## PP_2666, Rhodanese domain-containing protein, Pseudomonas putida

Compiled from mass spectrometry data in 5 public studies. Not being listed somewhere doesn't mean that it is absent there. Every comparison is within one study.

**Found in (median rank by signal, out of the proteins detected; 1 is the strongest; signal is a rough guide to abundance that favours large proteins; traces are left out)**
cultured cells: rank 1300 of 2000 (3 studies, 1000 to 1800)

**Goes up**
1 g/L isoprenol vs glucose, in Pseudomonas putida KT2440 wild-type cells carrying plasmid pTE518: quantified only in 1 g/L isoprenol (n=2)
2 g/L isoprenol vs glucose, in Pseudomonas putida KT2440 wild-type cells carrying plasmid pTE518: quantified only in 2 g/L isoprenol (n=2)

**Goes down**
isoprenol vs no isoprenol, in Pseudomonas putida KT2440 strain HGL0500 cultured in M9 glucose medium: 1.5× (n=3)
isoprenol vs no isoprenol, in Pseudomonas putida KT2440 strain HGL0638 cultured in M9 glucose medium: 2.2× (n=3)
isoprenol vs no isoprenol, in Pseudomonas putida KT2440 strain HGL0640 cultured in M9 glucose medium: 1.6× (n=3)
CRISPRi of PP_0813, PP_0815, PP_1317 vs control strain, in Pseudomonas putida KT2440 isoprenol-producing CRISPRi strains: 3.5× (n=3)
CRISPRi PP_0368+PP_0437 vs control strain, in Pseudomonas putida KT2440 CRISPRi strains engineered for isoprenol production: quantified only in control (n=3)
CRISPRi PP_0368+PP_0528+PP_0812 vs control strain, in Pseudomonas putida KT2440 CRISPRi strains engineered for isoprenol production: 2.3× (n=3)
CRISPRi PP_0368+PP_0751+PP_0812+PP_0815 vs control strain, in Pseudomonas putida KT2440 CRISPRi strains engineered for isoprenol production: quantified only in control (n=3)
CRISPRi PP_0368+PP_0751+PP_0812 vs control strain, in Pseudomonas putida KT2440 CRISPRi strains engineered for isoprenol production: quantified only in control (n=3); this study has 16 more such comparisons
0.5 uM PQQ vs DMSO, start-phase culture, in Pseudomonas putida KT2440 cells: 2.2× (n=4)
50 uM PQQ vs DMSO, start-phase culture, in Pseudomonas putida KT2440 cells: quantified only in DMSO start (n=4)